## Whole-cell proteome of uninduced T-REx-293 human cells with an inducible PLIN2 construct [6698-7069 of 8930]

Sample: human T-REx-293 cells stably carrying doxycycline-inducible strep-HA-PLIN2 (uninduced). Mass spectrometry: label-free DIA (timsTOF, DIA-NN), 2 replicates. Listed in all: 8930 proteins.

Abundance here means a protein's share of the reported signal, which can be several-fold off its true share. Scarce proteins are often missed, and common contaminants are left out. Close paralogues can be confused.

| Symbol | Accession | Description | Share (ppm) |
| --- | --- | --- | --- |
| NECTIN1 | Q15223 | Nectin-1 | 13 |
| GFPT2/GFPT1 | O94808 | Glutamine--fructose-6-phosphate aminotransferase [isomerizing] 2 | 13 |
| ANKRD50 | Q9ULJ7 | Ankyrin repeat domain-containing protein 50 | 13 |
| VPS13D | Q5THJ4 | Intermembrane lipid transfer protein VPS13D | 13 |
| PLEKHM2 | Q8IWE5 | Pleckstrin homology domain-containing family M member 2 | 13 |
| BAHD1 | Q8TBE0 | Bromo adjacent homology domain-containing 1 protein | 13 |
| CYLD | Q9NQC7 | Ubiquitin carboxyl-terminal hydrolase CYLD | 13 |
| COMMD5 | Q9GZQ3 | COMM domain-containing protein 5 | 13 |
| SMARCAL1 | Q9NZC9 | SWI/SNF-related matrix-associated actin-dependent regulator of chromatin subfamily A-like protein 1 | 13 |
| C1orf226 | A1L170 | Uncharacterized protein C1orf226 | 13 |
| PDLIM2 | Q96JY6 | PDZ and LIM domain protein 2 | 13 |
| PTPN3 | P26045 | Tyrosine-protein phosphatase non-receptor type 3 | 13 |
| RHOBTB3 | O94955 | Rho-related BTB domain-containing protein 3 | 13 |
| GMPR | P36959 | GMP reductase 1 | 13 |
| PRKD1 | Q15139 | Serine/threonine-protein kinase D1 | 13 |
| ATG2A | Q2TAZ0 | Autophagy-related protein 2 homolog A | 13 |
| ADAMTS1 | Q9UHI8 | A disintegrin and metalloproteinase with thrombospondin motifs 1 | 13 |
| PPM1H | Q9ULR3 | Protein phosphatase 1H | 13 |
| TRAF4 | Q9BUZ4 | TNF receptor-associated factor 4 | 13 |
| ADCY9 | O60503 | Adenylate cyclase type 9 | 13 |
| EIF2AK3 | Q9NZJ5 | Eukaryotic translation initiation factor 2-alpha kinase 3 | 13 |
| FBXO4 | Q9UKT5 | F-box only protein 4 | 13 |
| PPP1R35 | Q8TAP8 | Protein phosphatase 1 regulatory subunit 35 | 13 |
| CCDC71L | Q8N9Z2 | Coiled-coil domain-containing protein 71L | 13 |
| LSM11 | P83369 | U7 snRNA-associated Sm-like protein LSm11 | 13 |
| PPTC7 | Q8NI37 | Protein phosphatase PTC7 homolog | 13 |
| CEP350 | Q5VT06 | Centrosome-associated protein 350 | 13 |
| ZNF385A | Q96PM9 | Zinc finger protein 385A | 13 |
| AIRIM | Q9NX04 | AFG2-interacting ribosome maturation factor | 13 |
| NRSN2 | Q9GZP1 | Neurensin-2 | 13 |
| DYNC2I1 | Q8WVS4 | Cytoplasmic dynein 2 intermediate chain 1 | 13 |
| SMYD3 | Q9H7B4 | Histone-lysine N-methyltransferase SMYD3 | 13 |
| RIC8B | Q9NVN3 | Chaperone Ric-8B | 13 |
| EEPD1 | Q7L9B9 | Endonuclease/exonuclease/phosphatase family domain-containing protein 1 | 13 |
| CSNK1G1 | Q9HCP0 | Casein kinase I isoform gamma-1 | 13 |
| LARP1B | Q659C4 | La-related protein 1B | 13 |
| TTPAL | Q9BTX7 | Alpha-tocopherol transfer protein-like | 13 |
| THUMPD2 | Q9BTF0 | U6 snRNA (guanine-N(2))-methyltransferase THUMPD2 | 13 |
| MYSM1 | Q5VVJ2 | Deubiquitinase MYSM1 | 13 |
| ARL6 | Q9H0F7 | ADP-ribosylation factor-like protein 6 | 13 |
| FAM83H | Q6ZRV2 | Protein FAM83H | 13 |
| RTTN | Q86VV8 | Rotatin | 13 |
| SEMA6A | Q9H2E6 | Semaphorin-6A | 13 |
| PCIF1 | Q9H4Z3 | mRNA (2'-O-methyladenosine-N(6)-)-methyltransferase | 13 |
| RAD9A | Q99638 | Cell cycle checkpoint control protein RAD9A | 13 |
| LZTR1 | Q8N653 | Leucine-zipper-like transcriptional regulator 1 | 13 |
| RNF6 | Q9Y252 | E3 ubiquitin-protein ligase RNF6 | 13 |
| DVL1 | O14640 | Segment polarity protein dishevelled homolog DVL-1 | 13 |
| JARID2 | Q92833 | Protein Jumonji | 13 |
| WDR59 | Q6PJI9 | GATOR2 complex protein WDR59 | 13 |
| DOP1A | Q5JWR5 | Protein DOP1A | 13 |
| RWDD2B | P57060 | RWD domain-containing protein 2B | 13 |
| ARHGEF16 | Q5VV41 | Rho guanine nucleotide exchange factor 16 | 13 |
| RPS6KA4 | O75676 | Ribosomal protein S6 kinase alpha-4 | 13 |
| GKAP1 | Q5VSY0 | G kinase-anchoring protein 1 | 13 |
| FAM241B | Q96D05 | Protein FAM241B | 13 |
| PIGQ | Q9BRB3 | Phosphatidylinositol N-acetylglucosaminyltransferase subunit Q | 13 |
| ELF1 | P32519 | ETS-related transcription factor Elf-1 | 13 |
| CCS | O14618 | Copper chaperone for superoxide dismutase | 13 |
| MAPKAPK2 | P49137 | MAP kinase-activated protein kinase 2 | 13 |
| SLC29A2 | Q14542 | Equilibrative nucleoside transporter 2 | 13 |
| TNRC6C | Q9HCJ0 | Trinucleotide repeat-containing gene 6C protein | 13 |
| GPANK1 | O95872 | G patch domain and ankyrin repeat-containing protein 1 | 13 |
| KCTD10 | Q9H3F6 | BTB/POZ domain-containing adapter for CUL3-mediated RhoA degradation protein 3 | 13 |
| EPHX4 | Q8IUS5 | Epoxide hydrolase 4 | 13 |
| KYAT1 | Q16773 | Kynurenine--oxoglutarate transaminase 1 | 13 |
| NARF | Q9UHQ1 | Nuclear prelamin A recognition factor | 13 |
| APPBP2 | Q92624 | Amyloid protein-binding protein 2 | 13 |
| PNMA1 | Q8ND90 | Paraneoplastic antigen Ma1 | 13 |
| CENPN | Q96H22 | Centromere protein N | 13 |
| ARHGAP12 | Q8IWW6 | Rho GTPase-activating protein 12 | 13 |
| NDFIP2 | Q9NV92 | NEDD4 family-interacting protein 2 | 13 |
| DTX3 | Q8N9I9 | Probable E3 ubiquitin-protein ligase DTX3 | 13 |
| CAMKMT | Q7Z624 | Calmodulin-lysine N-methyltransferase | 13 |
| RAB3D | O95716 | Ras-related protein Rab-3D | 13 |
| CRTC3 | Q6UUV7 | CREB-regulated transcription coactivator 3 | 13 |
| CENPA | P49450 | Histone H3-like centromeric protein A | 13 |
| OSBP2 | Q969R2 | Oxysterol-binding protein 2 | 13 |
| GAB1 | Q13480 | GRB2-associated-binding protein 1 | 13 |
| ZNF668 | Q96K58 | Zinc finger protein 668 | 13 |
| SIPA1L2 | Q9P2F8 | Signal-induced proliferation-associated 1-like protein 2 | 13 |
| AMD1 | P17707 | S-adenosylmethionine decarboxylase proenzyme | 13 |
| RND3 | P61587 | Rho-related GTP-binding protein RhoE | 13 |
| LRCH4 | O75427 | Leucine-rich repeat and calponin homology domain-containing protein 4 | 13 |
| MAP1A | P78559 | Microtubule-associated protein 1A | 13 |
| TRIM3 | O75382 | Tripartite motif-containing protein 3 | 13 |
| GGNBP2 | Q9H3C7 | Gametogenetin-binding protein 2 | 13 |
| NBEAL2 | Q6ZNJ1 | Neurobeachin-like protein 2 | 13 |
| TM7SF3 | Q9NS93 | Transmembrane 7 superfamily member 3 | 13 |
| DPAGT1 | Q9H3H5 | UDP-N-acetylglucosamine--dolichyl-phosphate N-acetylglucosaminephosphotransferase | 13 |
| MIEN1 | Q9BRT3 | Migration and invasion enhancer 1 | 13 |
| TMEM164 | Q5U3C3 | Transmembrane protein 164 | 13 |
| MAPK7 | Q13164 | Mitogen-activated protein kinase 7 | 13 |
| LIN54 | Q6MZP7 | Protein lin-54 homolog | 13 |
| ZFP62 | Q8NB50 | Zinc finger protein 62 homolog | 13 |
| HPS3 | Q969F9 | BLOC-2 complex member HPS3 | 13 |
| ASH1L | Q9NR48 | Histone-lysine N-methyltransferase ASH1L | 13 |
| AP4B1 | Q9Y6B7 | AP-4 complex subunit beta-1 | 13 |
| SPTBN5 | Q9NRC6 | Spectrin beta chain, non-erythrocytic 5 | 13 |
| NCOA3 | Q9Y6Q9 | Nuclear receptor coactivator 3 | 13 |
| NHSL1 | Q5SYE7 | NHS-like protein 1 | 13 |
| CERS1 | P27544 | Ceramide synthase 1 | 13 |
| ZFYVE21 | Q9BQ24 | Zinc finger FYVE domain-containing protein 21 | 13 |
| SNX14 | Q9Y5W7 | Sorting nexin-14 | 13 |
| ZNF485 | Q8NCK3 | Zinc finger protein 485 | 13 |
| ATXN1L | P0C7T5 | Ataxin-1-like | 13 |
| KDM4A | O75164 | Lysine-specific demethylase 4A | 13 |
| CPS1 | P31327 | Carbamoyl-phosphate synthase [ammonia], mitochondrial | 13 |
| ZSWIM7 | Q19AV6 | Zinc finger SWIM domain-containing protein 7 | 13 |
| EMSY | Q7Z589 | BRCA2-interacting transcriptional repressor EMSY | 13 |
| SGO2 | Q562F6 | Shugoshin 2 | 13 |
| PTEN | P60484 | Phosphatidylinositol 3,4,5-trisphosphate 3-phosphatase and dual-specificity protein phosphatase PTEN | 13 |
| TUT1 | Q9H6E5 | Speckle targeted PIP5K1A-regulated poly(A) polymerase | 13 |
| RPGR | Q92834 | X-linked retinitis pigmentosa GTPase regulator | 13 |
| CYB561D2 | O14569 | Transmembrane reductase CYB561D2 | 13 |
| PARP16 | Q8N5Y8 | Protein mono-ADP-ribosyltransferase PARP16 | 13 |
| FAM171A2 | A8MVW0 | Protein FAM171A2 | 13 |
| NUMBL | Q9Y6R0 | Numb-like protein | 13 |
| PAFAH2 | Q99487 | Platelet-activating factor acetylhydrolase 2, cytoplasmic | 13 |
| CUEDC1 | Q9NWM3 | CUE domain-containing protein 1 | 13 |
| C8orf82 | Q6P1X6 | UPF0598 protein C8orf82 | 13 |
| SCN3A | Q9NY46 | Sodium channel protein type 3 subunit alpha | 13 |
| LPCAT4 | Q643R3 | Lysophospholipid acyltransferase LPCAT4 | 13 |
| RSAD1 | Q9HA92 | Radical S-adenosyl methionine domain-containing protein 1, mitochondrial | 13 |
| STK11 | Q15831 | Serine/threonine-protein kinase STK11 | 13 |
| PRKD2 | Q9BZL6 | Serine/threonine-protein kinase D2 | 13 |
| MAN2A2 | P49641 | Alpha-mannosidase 2x | 13 |
| CENPO | Q9BU64 | Centromere protein O | 13 |
| MAPRE3 | Q9UPY8 | Microtubule-associated protein RP/EB family member 3 | 13 |
| MTMR3 | Q13615 | Phosphatidylinositol-3,5-bisphosphate 3-phosphatase MTMR3 | 13 |
| SH3PXD2B | A1X283 | SH3 and PX domain-containing protein 2B | 13 |
| NRBF2 | Q96F24 | Nuclear receptor-binding factor 2 | 13 |
| ZNF770 | Q6IQ21 | Zinc finger protein 770 | 13 |
| VPS41 | P49754 | Vacuolar protein sorting-associated protein 41 homolog | 13 |
| SGMS1 | Q86VZ5 | Phosphatidylcholine:ceramide cholinephosphotransferase 1 | 13 |
| HDAC4 | P56524 | Histone deacetylase 4 | 13 |
| WWP1 | Q9H0M0 | NEDD4-like E3 ubiquitin-protein ligase WWP1 | 13 |
| KIAA1217 | Q5T5P2 | Sickle tail protein homolog | 13 |
| CRAT | P43155 | Carnitine O-acetyltransferase | 13 |
| MTUS1 | Q9ULD2 | Microtubule-associated tumor suppressor 1 | 13 |
| ARHGAP27 | Q6ZUM4 | Rho GTPase-activating protein 27 | 13 |
| EEF1AKMT2 | Q5JPI9 | EEF1A lysine methyltransferase 2 | 13 |
| GNB5 | O14775 | Guanine nucleotide-binding protein subunit beta-5 | 13 |
| KDM6B | O15054 | Lysine-specific demethylase 6B | 13 |
| ATL3 | Q6DD88 | Atlastin-3 | 13 |
| CCNT2 | O60583 | Cyclin-T2 | 13 |
| ZNF260 | Q3ZCT1 | Zinc finger protein 260 | 13 |
| STAT2 | P52630 | Signal transducer and activator of transcription 2 | 13 |
| NHEJ1 | Q9H9Q4 | Non-homologous end-joining factor 1 | 13 |
| ATPSCKMT | Q6P4H8 | ATP synthase subunit C lysine N-methyltransferase | 13 |
| MKRN1 | Q9UHC7 | E3 ubiquitin-protein ligase makorin-1 | 13 |
| PDE3B | Q13370 | cGMP-inhibited 3',5'-cyclic phosphodiesterase 3B | 13 |
| TTC39C | Q8N584 | Tetratricopeptide repeat protein 39C | 13 |
| GALNT4 | Q8N4A0 | Polypeptide N-acetylgalactosaminyltransferase 4 | 13 |
| NES | P48681 | Nestin | 13 |
| LZTS2 | Q9BRK4 | Leucine zipper putative tumor suppressor 2 | 13 |
| PLD1 | Q13393 | Phospholipase D1 | 13 |
| MLKL | Q8NB16 | Mixed lineage kinase domain-like protein | 13 |
| FBXL12 | Q9NXK8 | F-box/LRR-repeat protein 12 | 13 |
| EEF2K | O00418 | Eukaryotic elongation factor 2 kinase | 13 |
| HECA | Q9UBI9 | Headcase protein homolog | 13 |
| LIN52 | Q52LA3 | Protein lin-52 homolog | 13 |
| SNX24 | Q9Y343 | Sorting nexin-24 | 13 |
| TBC1D25 | Q3MII6 | TBC1 domain family member 25 | 13 |
| YJU2B | P13994 | Probable splicing factor YJU2B | 13 |
| IFT52 | Q9Y366 | Intraflagellar transport protein 52 homolog | 13 |
| SDK2 | Q58EX2 | Protein sidekick-2 | 13 |
| TUBE1 | Q9UJT0 | Tubulin epsilon chain | 13 |
| GFER | P55789 | FAD-linked sulfhydryl oxidase ALR | 12 |
| NRXN3 | Q9Y4C0 | Neurexin-3 | 12 |
| DNMBP | Q6XZF7 | Dynamin-binding protein | 12 |
| DLGAP4 | Q9Y2H0 | Disks large-associated protein 4 | 12 |
| IFT57 | Q9NWB7 | Intraflagellar transport protein 57 homolog | 12 |
| EMC9 | Q9Y3B6 | ER membrane protein complex subunit 9 | 12 |
| ABHD17A | Q96GS6 | Alpha/beta hydrolase domain-containing protein 17A | 12 |
| NAT1 | P18440 | Arylamine N-acetyltransferase 1 | 12 |
| ARRB1 | P49407 | Beta-arrestin-1 | 12 |
| GDPGP1 | Q6ZNW5 | GDP-D-glucose phosphorylase 1 | 12 |
| C3orf33 | Q6P1S2 | Protein C3orf33 | 12 |
| CERS5 | Q8N5B7 | Ceramide synthase 5 | 12 |
| MED10 | Q9BTT4 | Mediator of RNA polymerase II transcription subunit 10 | 12 |
| KANK1 | Q14678 | KN motif and ankyrin repeat domain-containing protein 1 | 12 |
| MSL3 | Q8N5Y2 | MSL complex subunit 3 | 12 |
| TMUB2 | Q71RG4 | Transmembrane and ubiquitin-like domain-containing protein 2 | 12 |
| MADD | Q8WXG6 | MAP kinase-activating death domain protein | 12 |
| MEX3A | A1L020 | RNA-binding protein MEX3A | 12 |
| MAP9 | Q49MG5 | Microtubule-associated protein 9 | 12 |
| KATNAL1 | Q9BW62 | Katanin p60 ATPase-containing subunit A-like 1 | 12 |
| PIGN | O95427 | GPI ethanolamine phosphate transferase 1 | 12 |
| SMIM13 | P0DJ93 | Small integral membrane protein 13 | 12 |
| DNLZ | Q5SXM8 | DNL-type zinc finger protein | 12 |
| ABCB8 | Q9NUT2 | Mitochondrial potassium channel ATP-binding subunit | 12 |
| SMIM8 | Q96KF7 | Small integral membrane protein 8 | 12 |
| ASTE1 | Q2TB18 | Single-strand DNA endonuclease ASTE1 | 12 |
| OCM2/OCM | P0CE71 | Oncomodulin-2 | 12 |
| SIRT7 | Q9NRC8 | NAD-dependent protein deacetylase sirtuin-7 | 12 |
| TTC39A | Q5SRH9 | Tetratricopeptide repeat protein 39A | 12 |
| DXO | O77932 | Decapping and exoribonuclease protein | 12 |
| CAMK4 | Q16566 | Calcium/calmodulin-dependent protein kinase type IV | 12 |
| NFKBIE | O00221 | NF-kappa-B inhibitor epsilon | 12 |
| ARFRP1 | Q13795 | ADP-ribosylation factor-related protein 1 | 12 |
| OGFOD3 | Q6PK18 | 2-oxoglutarate and iron-dependent oxygenase domain-containing protein 3 | 12 |
| MLX | Q9UH92 | Max-like protein X | 12 |
| SLC38A10 | Q9HBR0 | Solute carrier family 38 member 10 | 12 |
| SOX2 | P48431 | Transcription factor SOX-2 | 12 |
| NEK1 | Q96PY6 | Serine/threonine-protein kinase Nek1 | 12 |
| RALGPS2 | Q86X27 | Ras-specific guanine nucleotide-releasing factor RalGPS2 | 12 |
| CRTC1 | Q6UUV9 | CREB-regulated transcription coactivator 1 | 12 |
| DNAAF2 | Q9NVR5 | Protein kintoun | 12 |
| ATP11A | P98196 | Phospholipid-transporting ATPase IH | 12 |
| GNA12 | Q03113 | Guanine nucleotide-binding protein subunit alpha-12 | 12 |
| TRDMT1 | O14717 | tRNA (cytosine(38)-C(5))-methyltransferase | 12 |
| DLG5 | Q8TDM6 | Disks large homolog 5 | 12 |
| ZUP1 | Q96AP4 | Zinc finger-containing ubiquitin peptidase 1 | 12 |
| CRAMP1 | Q96RY5 | Protein cramped-like | 12 |
| SLC2A3 | P11169 | Solute carrier family 2, facilitated glucose transporter member 3 | 12 |
| ARID3A | Q99856 | AT-rich interactive domain-containing protein 3A | 12 |
| RPE | Q96AT9 | Ribulose-phosphate 3-epimerase | 12 |
| RAB6D/RAB6C | Q53S08 | Ras-related protein Rab-6D | 12 |
| TCTN3 | Q6NUS6 | Tectonic-3 | 12 |
| DPH6 | Q7L8W6 | Diphthine--ammonia ligase | 12 |
| FZR1 | Q9UM11 | Fizzy-related protein homolog | 12 |
| ING2 | Q9H160 | Inhibitor of growth protein 2 | 12 |
| GLI3 | P10071 | Transcriptional activator GLI3 | 12 |
| NDRG2 | Q9UN36 | Protein NDRG2 | 12 |
| ZDHHC2 | Q9UIJ5 | Palmitoyltransferase ZDHHC2 | 12 |
| ADGRA3 | Q8IWK6 | Adhesion G protein-coupled receptor A3 | 12 |
| DHX32 | Q7L7V1 | Putative pre-mRNA-splicing factor ATP-dependent RNA helicase DHX32 | 12 |
| POMT1 | Q9Y6A1 | Protein O-mannosyl-transferase 1 | 12 |
| TSPYL2 | Q9H2G4 | Testis-specific Y-encoded-like protein 2 | 12 |
| ADA | P00813 | Adenosine deaminase | 12 |
| ARMC9 | Q7Z3E5 | LisH domain-containing protein ARMC9 | 12 |
| CNOT6 | Q9ULM6 | CCR4-NOT transcription complex subunit 6 | 12 |
| TMEM161B | Q8NDZ6 | Transmembrane protein 161B | 12 |
| ZFYVE26 | Q68DK2 | Zinc finger FYVE domain-containing protein 26 | 12 |
| C2CD4C | Q8TF44 | C2 calcium-dependent domain-containing protein 4C | 12 |
| DENND4B | O75064 | DENN domain-containing protein 4B | 12 |
| OAS3 | Q9Y6K5 | 2'-5'-oligoadenylate synthase 3 | 12 |
| STK33 | Q9BYT3 | Serine/threonine-protein kinase 33 | 12 |
| EME1 | Q96AY2 | Structure-specific endonuclease subunit EME1 | 12 |
| PLXNA2 | O75051 | Plexin-A2 | 12 |
| ZNF362 | Q5T0B9 | Zinc finger protein 362 | 12 |
| KIAA0930 | Q6ICG6 | Uncharacterized protein KIAA0930 | 12 |
| NIN | Q8N4C6 | Ninein | 12 |
| TAF1D | Q9H5J8 | TATA box-binding protein-associated factor RNA polymerase I subunit D | 12 |
| LGALSL | Q3ZCW2 | Galectin-related protein | 12 |
| ATP7B | P35670 | Copper-transporting ATPase 2 | 12 |
| MINDY1 | Q8N5J2 | Ubiquitin carboxyl-terminal hydrolase MINDY-1 | 12 |
| GLRX2 | Q9NS18 | Glutaredoxin-2, mitochondrial | 12 |
| RPGRIP1L | Q68CZ1 | Protein fantom | 12 |
| FOXP1 | Q9H334 | Forkhead box protein P1 | 12 |
| ARL13B | Q3SXY8 | ADP-ribosylation factor-like protein 13B | 12 |
| PKLR | P30613 | Pyruvate kinase PKLR | 12 |
| POLR2M | P0CAP2 | DNA-directed RNA polymerase II subunit GRINL1A | 12 |
| FANCL | Q9NW38 | E3 ubiquitin-protein ligase FANCL | 12 |
| TRADD | Q15628 | Tumor necrosis factor receptor type 1-associated DEATH domain protein | 12 |
| ZNF511 | Q8NB15 | Zinc finger protein 511 | 12 |
| CENPL | Q8N0S6 | Centromere protein L | 12 |
| TXNRD3 | Q86VQ6 | Thioredoxin reductase 3 | 12 |
| MEX3D | Q86XN8 | RNA-binding protein MEX3D | 12 |
| F2RL1 | P55085 | Proteinase-activated receptor 2 | 12 |
| KSR1 | Q8IVT5 | Kinase suppressor of Ras 1 | 12 |
| EXO1 | Q9UQ84 | Exonuclease 1 | 12 |
| TMEM63B | Q5T3F8 | Mechanosensitive cation channel TMEM63B | 12 |
| DMWD | Q09019 | Dystrophia myotonica WD repeat-containing protein | 12 |
| ABRAXAS1 | Q6UWZ7 | BRCA1-A complex subunit Abraxas 1 | 12 |
| GSTT2/GSTT2B | P0CG29 | Glutathione S-transferase theta-2 | 12 |
| STK25 | O00506 | Serine/threonine-protein kinase 25 | 12 |
| DAB2IP | Q5VWQ8 | Disabled homolog 2-interacting protein | 12 |
| DIS3L2 | Q8IYB7 | DIS3-like exonuclease 2 | 12 |
| WDR24 | Q96S15 | GATOR2 complex protein WDR24 | 12 |
| RTKN2 | Q8IZC4 | Rhotekin-2 | 12 |
| B3GNT2 | Q9NY97 | N-acetyllactosaminide beta-1,3-N-acetylglucosaminyltransferase 2 | 12 |
| PPP1R21 | Q6ZMI0 | Protein phosphatase 1 regulatory subunit 21 | 12 |
| RNF34 | Q969K3 | E3 ubiquitin-protein ligase RNF34 | 12 |
| STARD9 | Q9P2P6 | StAR-related lipid transfer protein 9 | 12 |
| FHIP2A | Q5W0V3 | FHF complex subunit HOOK interacting protein 2A | 12 |
| MTSS2 | Q765P7 | Protein MTSS 2 | 12 |
| LIAS | O43766 | Lipoyl synthase, mitochondrial | 12 |
| THBS1 | P07996 | Thrombospondin-1 | 12 |
| EPC2 | Q52LR7 | Enhancer of polycomb homolog 2 | 12 |
| NSMAF | Q92636 | Protein FAN | 12 |
| APBB2 | Q92870 | Amyloid beta precursor protein binding family B member 2 | 12 |
| ASL | P04424 | Argininosuccinate lyase | 12 |
| MANBA | O00462 | Beta-mannosidase | 12 |
| LIPT2 | A6NK58 | Octanoyl-[acyl-carrier-protein]:protein N-octanoyltransferase LIPT2, mitochondrial | 12 |
| SH3BP1 | Q9Y3L3 | SH3 domain-binding protein 1 | 12 |
| CABLES1 | Q8TDN4 | CDK5 and ABL1 enzyme substrate 1 | 12 |
| EFR3A | Q14156 | Protein EFR3 homolog A | 12 |
| PATZ1 | Q9HBE1 | POZ-, AT hook-, and zinc finger-containing protein 1 | 12 |
| HASPIN | Q8TF76 | Serine/threonine-protein kinase haspin | 12 |
| ARL14EP | Q8N8R7 | ARL14 effector protein | 12 |
| HSF2 | Q03933 | Heat shock factor protein 2 | 12 |
| COBLL1 | Q53SF7 | Cordon-bleu protein-like 1 | 12 |
| PEX26 | Q7Z412 | Peroxisome assembly protein 26 | 12 |
| KLHDC2 | Q9Y2U9 | Kelch domain-containing protein 2 | 12 |
| ALG14 | Q96F25 | UDP-N-acetylglucosamine transferase subunit ALG14 | 12 |
| MMADHC | Q9H3L0 | Cobalamin trafficking protein CblD | 12 |
| CDKN2C | P42773 | Cyclin-dependent kinase 4 inhibitor C | 12 |
| PIMREG | Q9BSJ6 | Protein PIMREG | 12 |
| CRMP1 | Q14194 | Dihydropyrimidinase-related protein 1 | 12 |
| PASK | Q96RG2 | PAS domain-containing serine/threonine-protein kinase | 12 |
| SPPL2B | Q8TCT7 | Signal peptide peptidase-like 2B | 12 |
| SALL1 | Q9NSC2 | Sal-like protein 1 | 12 |
| PRKD3 | O94806 | Serine/threonine-protein kinase D3 | 12 |
| TEAD1 | P28347 | Transcriptional enhancer factor TEF-1 | 12 |
| ISL2 | Q96A47 | Insulin gene enhancer protein ISL-2 | 12 |
| IQSEC1 | Q6DN90 | IQ motif and SEC7 domain-containing protein 1 | 12 |
| TYK2 | P29597 | Non-receptor tyrosine-protein kinase TYK2 | 12 |
| CCNE1 | P24864 | G1/S-specific cyclin-E1 | 12 |
| SPG7 | Q9UQ90 | Mitochondrial inner membrane m-AAA protease component paraplegin | 12 |
| C3orf38 | Q5JPI3 | Uncharacterized protein C3orf38 | 12 |
| HMG20B | Q9P0W2 | SWI/SNF-related matrix-associated actin-dependent regulator of chromatin subfamily E member 1-related | 12 |
| BACE2 | Q9Y5Z0 | Beta-secretase 2 | 12 |
| PXDN | Q92626 | Peroxidasin homolog | 12 |
| HPD | P32754 | 4-hydroxyphenylpyruvate dioxygenase | 12 |
| NFE2L1 | Q14494 | Endoplasmic reticulum membrane sensor NFE2L1 | 12 |
| SPINDOC | Q9BUA3 | Spindlin interactor and repressor of chromatin-binding protein | 12 |
| BIRC2 | Q13490 | Baculoviral IAP repeat-containing protein 2 | 12 |
| PHF12 | Q96QT6 | PHD finger protein 12 | 12 |
| SLC5A3 | P53794 | Sodium/myo-inositol cotransporter | 12 |
| VPS8 | Q8N3P4 | Vacuolar protein sorting-associated protein 8 homolog | 12 |
| TIMP2 | P16035 | Metalloproteinase inhibitor 2 | 12 |
| RFX7 | Q2KHR2 | DNA-binding protein RFX7 | 12 |
| PDSS2 | Q86YH6 | All trans-polyprenyl-diphosphate synthase PDSS2 | 12 |
| CBR4 | Q8N4T8 | 3-oxoacyl-[acyl-carrier-protein] reductase | 12 |
| HAUS7 | Q99871 | HAUS augmin-like complex subunit 7 | 12 |
| RCAN1 | P53805 | Calcipressin-1 | 12 |
| MEIS1/MEIS2 | O00470 | Homeobox protein Meis1 | 12 |
| TNKS | O95271 | Poly [ADP-ribose] polymerase tankyrase-1 | 12 |
| AP3M2 | P53677 | AP-3 complex subunit mu-2 | 12 |
| SLC1A1 | P43005 | Excitatory amino acid transporter 3 | 12 |
| ALAD | P13716 | Delta-aminolevulinic acid dehydratase | 12 |
| PHLDB1 | Q86UU1 | Pleckstrin homology-like domain family B member 1 | 12 |
| CNNM2 | Q9H8M5 | Metal transporter CNNM2 | 12 |
| WASF3 | Q9UPY6 | Actin-binding protein WASF3 | 12 |
| TCP11L1 | Q9NUJ3 | T-complex protein 11-like protein 1 | 12 |
| PMAIP1 | Q13794 | Phorbol-12-myristate-13-acetate-induced protein 1 | 12 |
| LCOR | Q96JN0 | Ligand-dependent corepressor | 12 |
| BOLA1 | Q9Y3E2 | BolA-like protein 1 | 12 |
| COP1 | Q8NHY2 | E3 ubiquitin-protein ligase COP1 | 12 |
| SLC39A6 | Q13433 | Zinc transporter ZIP6 | 12 |
| TMEM132E | Q6IEE7 | Transmembrane protein 132E | 12 |
| AREL1 | O15033 | Apoptosis-resistant E3 ubiquitin protein ligase 1 | 12 |
| HECTD4 | Q9Y4D8 | Probable E3 ubiquitin-protein ligase HECTD4 | 11 |
| BBS7 | Q8IWZ6 | BBSome complex member BBS7 | 11 |
| MAP3K15/MAP3K5 | Q6ZN16 | Mitogen-activated protein kinase kinase kinase 15 | 11 |
| SENP7 | Q9BQF6 | Sentrin-specific protease 7 | 11 |
| ZNF518A | Q6AHZ1 | Zinc finger protein 518A | 11 |
| SLC4A4 | Q9Y6R1 | Electrogenic sodium bicarbonate cotransporter 1 | 11 |
| MTRF1 | O75570 | Peptide chain release factor 1, mitochondrial | 11 |
| RAPGEF2 | Q9Y4G8 | Rap guanine nucleotide exchange factor 2 | 11 |
| DIS3L | Q8TF46 | DIS3-like exonuclease 1 | 11 |
| GPRC5C | Q9NQ84 | G-protein coupled receptor family C group 5 member C | 11 |
| SH3GL3 | Q99963 | Endophilin-A3 | 11 |
| FBXW5 | Q969U6 | F-box/WD repeat-containing protein 5 | 11 |
| CHM | P24386 | Rab proteins geranylgeranyltransferase component A 1 | 11 |
| GUCY2C | P25092 | Guanylyl cyclase C | 11 |
| TRIM49C | P0CI26 | Tripartite motif-containing protein 49C | 11 |
| GRAMD2B | Q96HH9 | GRAM domain-containing protein 2B | 11 |
| GPN2 | Q9H9Y4 | GPN-loop GTPase 2 | 11 |
| L1CAM | P32004 | Neural cell adhesion molecule L1 | 11 |
| FEZ2 | Q9UHY8 | Fasciculation and elongation protein zeta-2 | 11 |
| SPOP | O43791 | Speckle-type POZ protein | 11 |
| PWWP2A | Q96N64 | PWWP domain-containing protein 2A | 11 |
| PHC3 | Q8NDX5 | Polyhomeotic-like protein 3 | 11 |
| ARID4A | P29374 | AT-rich interactive domain-containing protein 4A | 11 |
| METTL25 | Q8N6Q8 | Probable methyltransferase-like protein 25 | 11 |
| SYNE3 | Q6ZMZ3 | Nesprin-3 | 11 |
| IL18 | Q14116 | Interleukin-18 | 11 |
| DCAF10 | Q5QP82 | DDB1- and CUL4-associated factor 10 | 11 |
| SMIM20 | Q8N5G0 | Small integral membrane protein 20 | 11 |